I79_006176, Calpastatin, Cricetulus griseus

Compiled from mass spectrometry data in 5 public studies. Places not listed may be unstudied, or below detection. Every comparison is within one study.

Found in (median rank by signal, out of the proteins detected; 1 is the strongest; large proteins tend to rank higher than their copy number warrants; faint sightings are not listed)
- CHO-K1 cells; rank 470 of 3000 (5 studies, 220 to 1400)
- CHO-K1GS cells; rank 1800 of 4700 (1 study)

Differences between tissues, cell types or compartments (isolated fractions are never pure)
- small extracellular vesicles vs soluble host cell protein, late death phase [Cricetulus griseus CHO-K1 cells]: quantified only in HCP late death (n=2)